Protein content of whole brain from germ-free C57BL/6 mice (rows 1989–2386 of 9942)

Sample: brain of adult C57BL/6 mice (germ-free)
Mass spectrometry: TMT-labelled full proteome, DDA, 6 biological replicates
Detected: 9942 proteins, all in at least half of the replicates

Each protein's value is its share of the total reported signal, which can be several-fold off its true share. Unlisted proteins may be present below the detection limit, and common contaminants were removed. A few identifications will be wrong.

Rank	Gene	Share (ppm)
1989	Exoc6b	82
1990	Abhd10	82
1991	Farsa	82
1992	Rab12	82
1993	Ciapin1	82
1994	Trappc11	82
1995	Pfdn5	82
1996	Ndufa13	82
1997	Vps4a	82
1998	Dtd1	82
1999	Hmgcs1	82
2000	Katnal1	81
2001	Slc38a3	81
2002	Tmx4	81
2003	Trip11	81
2004	Chmp2b	81
2005	Adap1	81
2006	Ubr1	81
2007	Dnajc3	81
2008	Lrp1b	81
2009	Abcb8	81
2010	Ccdc136	81
2011	Prpf6	81
2012	Hnrnpa0	81
2013	Srsf2	81
2014	Serpine2	81
2015	Adgrb3	81
2016	Usp32	81
2017	Washc2	81
2018	Prpf19	80
2019	Sar1a	80
2020	Ranbp3	80
2021	Ncoa5	80
2022	Chordc1	80
2023	Lama1	80
2024	Eif3l	80
2025	Akt1	80
2026	D430041D05Rik	80
2027	Slc30a9	80
2028	Atg3	80
2029	Exoc3	80
2030	Scn1a	80
2031	Eif2s2	80
2032	Rangap1	80
2033	Polr2a	80
2034	Pin1	80
2035	Lama5	80
2036	Rps25	80
2037	Mta2	80
2038	Dagla	80
2039	Esyt1	80
2040	Nucb1	80
2041	RTRAF	80
2042	Lingo1	79
2043	Gde1	79
2044	Calcoco1	79
2045	Rnh1	79
2046	Ampd3	79
2047	Ndel1	79
2048	Vps29	79
2049	Ppm1b	79
2050	Asns	79
2051	Znfx1	79
2052	Nhsl2	79
2053	Pam	79
2054	Abca2	79
2055	Ube2l3	79
2056	Slc6a9	79
2057	Ccz1	79
2058	Sdk2	79
2059	Mesd	79
2060	Cox6a1	79
2061	Epm2aip1	79
2062	Ilk	79
2063	Niban2	79
2064	U2af2	79
2065	Sh3glb1	79
2066	Ccdc186	79
2067	Pcnp	78
2068	Arf5	78
2069	Slc9a1	78
2070	Cops7a	78
2071	Lman1	78
2072	Cd9	78
2073	Sipa1l3	78
2074	Map3k4	78
2075	Flii	78
2076	Pdpr	78
2077	Vac14	78
2078	Plch2	78
2079	Wdr26	78
2080	Ppil1	78
2081	Mff	78
2082	Kcnma1	78
2083	Sgsm1	78
2084	Acsl1	78
2085	Rbsn	78
2086	Ubxn1	78
2087	Gbf1	78
2088	Arhgef9	78
2089	Adcy2	78
2090	Cyth2	77
2091	Hmgb2	77
2092	Scamp3	77
2093	Asl	77
2094	Als2	77
2095	Cryz	77
2096	Krt8	77
2097	Krt18	77
2098	Rps8	77
2099	Abhd12	77
2100	Mpc1	77
2101	Rab8a	77
2102	Wipi2	77
2103	Acox1	77
2104	Ppp6c	77
2105	Rab6a	77
2106	Cps1	77
2107	Rbm26	77
2108	Fgf12	77
2109	Agrn	77
2110	Snx4	77
2111	Cbarp	77
2112	Arl6ip5	76
2113	Ppip5k1	76
2114	Gm10358	76
2115	Zfyve1	76
2116	Cpne5	76
2117	Ppp1r12c	76
2118	Nif3l1	76
2119	Myo1b	76
2120	Celf1	76
2121	Fmn2	76
2122	Ncald	76
2123	Coro2a	76
2124	Gpsm1	76
2125	Mpdz	76
2126	Fah	76
2127	Fbl	76
2128	Hecw2	76
2129	Eml6	76
2130	Ndufb9	76
2131	Rbm10	76
2132	Pgap1	76
2133	Tubgcp2	76
2134	Scrn3	75
2135	Phldb1	75
2136	Pck2	75
2137	Grin2a	75
2138	Rps29	75
2139	Sarnp	75
2140	Fam162a	75
2141	Ndufb7	75
2142	Nedd8	75
2143	Purg	75
2144	Pik3r4	75
2145	Hdac6	75
2146	Carmil1	75
2147	Spr	75
2148	Gtpbp1	75
2149	Erp44	75
2150	Rgs14	75
2151	Ubfd1	75
2152	Ly6h	75
2153	Usp4	75
2154	Rpl37a	75
2155	Sec24b	75
2156	Gstz1	75
2157	Rps6ka5	75
2158	H2az1	75
2159	Gldc	74
2160	Sec16a	74
2161	Kazn	74
2162	Psmd7	74
2163	Dhx29	74
2164	Carmil2	74
2165	Tex2	74
2166	Ddhd2	74
2167	Dhrs7	74
2168	Gmfb	74
2169	As3mt	74
2170	Plxnc1	74
2171	Ddi2	74
2172	Aldh3a2	74
2173	Hprt1	74
2174	Nufip2	74
2175	Pycr2	74
2176	Atp9a	73
2177	Rab18	73
2178	Ppp1r13b	73
2179	Rock1	73
2180	Pik3r1	73
2181	Glyr1	73
2182	Mtx3	73
2183	Ncs1	73
2184	Atad1	73
2185	Ralbp1	73
2186	Cpt1a	73
2187	Gmds	73
2188	Hspa1b	73
2189	Vps8	73
2190	Hnrnph3	73
2191	Sel1l	73
2192	Rab31	73
2193	Strn4	73
2194	Nup205	73
2195	Gnpda2	73
2196	Vipas39	73
2197	Mien1	73
2198	Sri	72
2199	Selenbp1	72
2200	Sipa1l2	72
2201	Ndufb4	72
2202	Grm7	72
2203	Rpl35	72
2204	Avl9	72
2205	Mblac2	72
2206	Cirbp	72
2207	Htatsf1	72
2208	Cacng8	72
2209	Dis3l2	72
2210	Jakmip3	72
2211	Emc10	72
2212	Mrpl22	72
2213	Tmed10	72
2214	Plcb3	72
2215	Synj2bp	72
2216	Them6	72
2217	Rps28	71
2218	Gmpr2	71
2219	Sgpl1	71
2220	Rps15	71
2221	Ntrk2	71
2222	Rbmxl1	71
2223	Dgki	71
2224	Pip4k2c	71
2225	Impact	71
2226	Capn5	71
2227	Cdk14	71
2228	Micu3	71
2229	Ddx23	71
2230	Kit	71
2231	Bpgm	71
2232	Psme1	71
2233	Dnm2	71
2234	Rpl29	71
2235	Stam	71
2236	Akap7	71
2237	Smu1	71
2238	Plppr3	70
2239	Ccsap	70
2240	Aarsd1	70
2241	Atcay	70
2242	Brox	70
2243	Atg9a	70
2244	Arfgap3	70
2245	Tomm20	70
2246	Adprh	70
2247	Begain	70
2248	Me2	70
2249	Mybbp1a	70
2250	Nup35	70
2251	Rdh14	70
2252	Clic4	70
2253	Ttyh1	70
2254	Snw1	70
2255	Clpb	70
2256	Adgrl1	70
2257	Supt5h	70
2258	Ube4a	70
2259	Rad23a	69
2260	Ocrl	69
2261	Ca8	69
2262	Cdc5l	69
2263	Rps23	69
2264	H2ac21	69
2265	Trim9	69
2266	Ephx1	69
2267	Cisd3	69
2268	Nt5c	69
2269	Zyx	69
2270	Impdh2	69
2271	Smarca2	69
2272	Dnajb2	69
2273	Psd2	69
2274	Cryl1	69
2275	Pik3c3	69
2276	Prpf3	69
2277	Bphl	69
2278	Strn3	69
2279	Hint3	69
2280	Shmt2	69
2281	Polr2b	69
2282	Ide	69
2283	Elmo1	69
2284	Cul4a	69
2285	Jam3	69
2286	Slc30a3	69
2287	Ncor2	69
2288	Trim46	69
2289	Mrpl3	69
2290	Aimp1	68
2291	Aamdc	68
2292	Mcam	68
2293	Pnpo	68
2294	Dctn5	68
2295	Gnal	68
2296	Gga1	68
2297	Ipcef1	68
2298	S100a13	68
2299	Acsf3	68
2300	Slc12a6	68
2301	Ptbp2	68
2302	Coq9	68
2303	Hibadh	68
2304	Ddx19a	68
2305	Atp13a1	68
2306	Nup210	68
2307	Ndufaf4	68
2308	Gprin3	68
2309	Mylk	68
2310	Speg	68
2311	Cntnap4	68
2312	Eif3i	68
2313	Anapc1	68
2314	Eml4	67
2315	Sf3a2	67
2316	Ilf2	67
2317	Spire1	67
2318	Tenm2	67
2319	RO60	67
2320	Thsd7a	67
2321	Pikfyve	67
2322	Eif1ax	67
2323	Asah1	67
2324	Hspa12b	67
2325	Strbp	67
2326	Hmgn5	67
2327	Celf4	67
2328	Kyat3	67
2329	Wdr44	67
2330	Q91V76	67
2331	Ufl1	67
2332	Rbm39	67
2333	Praf2	67
2334	Pnpla8	67
2335	Cacna2d3	67
2336	Gcdh	67
2337	Fhl1	67
2338	Ptges2	67
2339	Smcr8	66
2340	Prodh	66
2341	Bod1l	66
2342	Cdh13	66
2343	Psmd9	66
2344	Map4k3	66
2345	Msra	66
2346	S100b	66
2347	Ubr3	66
2348	Ptma	66
2349	Pmm1	66
2350	Nmt2	66
2351	Pam16	66
2352	Lztfl1	66
2353	Marcksl1	66
2354	Plin3	66
2355	Anxa11	66
2356	Bcam	66
2357	Eif3j1	66
2358	Naa25	66
2359	Eif3d	66
2360	Vcam1	66
2361	Scrib	66
2362	Hsd17b11	66
2363	Ophn1	66
2364	Ptpn1	66
2365	Snrpg	66
2366	Hmgn1	66
2367	Rpl9	66
2368	Rbm6	65
2369	Slc25a27	65
2370	Pitpnc1	65
2371	Ndrg1	65
2372	Hdac11	65
2373	Abcf2	65
2374	H2bc18	65
2375	Svip	65
2376	Phkb	65
2377	Map6d1	65
2378	L2hgdh	65
2379	Dnaja4	65
2380	Psmd5	65
2381	Chmp3	65
2382	Prex2	65
2383	Csnk1e	65
2384	Nlgn4l	65
2385	Aimp2	65
2386	Rptor	65